TNFAIP3 (TNF alpha induced protein 3) in Chlorocebus sabaeus

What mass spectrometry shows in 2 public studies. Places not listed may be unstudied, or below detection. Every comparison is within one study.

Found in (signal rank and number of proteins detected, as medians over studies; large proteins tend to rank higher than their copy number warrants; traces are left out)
- Vero E6 cells (Chlorocebus sabaeus with Severe acute respiratory syndrome coronavirus 2); rank 3400 of 6100 (1 study)
- COS-7 cells; rank 3900 of 7900 (1 study)
- Vero E6 cells; rank 4200 of 6100 (1 study)

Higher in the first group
- SARS-CoV-2 infection (24 h) vs mock, in Vero E6 African green monkey kidney cells: 1.4x (n=3)